# Bos taurus Uncharacterized protein (MRC2)

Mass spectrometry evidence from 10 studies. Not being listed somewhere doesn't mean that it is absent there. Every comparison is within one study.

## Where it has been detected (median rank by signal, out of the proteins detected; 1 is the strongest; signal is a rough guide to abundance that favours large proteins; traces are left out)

granulosa cells | #670 of 4100 (1 study)
vitreous humor | #640 of 1200 (1 study)
corpus luteum | #840 of 1700 (1 study)
anterior pituitary | #1500 of 3800 (1 study)
cumulus cells | #1200 of 2100 (1 study)
myoblasts | #2100 of 4800 (1 study)
rumen epithelium | #1600 of 3000 (1 study)
kidney | #2300 of 5200 (1 study)
arcuate nucleus | #2100 of 4300 (1 study)
testis | #2300 of 4400 (1 study)

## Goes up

estrous cycle day >18 vs day 13-17 (regression), in corpus luteum of German Fleckvieh dairy cows: 4.2× (n=8)
conventional differentiation medium vs undifferentiated myoblasts in myoblast medium, in primary bovine myoblast lines derived from skeletal muscle and expanded in culture: 2.3× (n=2)

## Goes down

high plane of nutrition vs moderate plane of nutrition, in anterior pituitary gland of 21-week-old Angus heifer calves: 1.9× (n=12)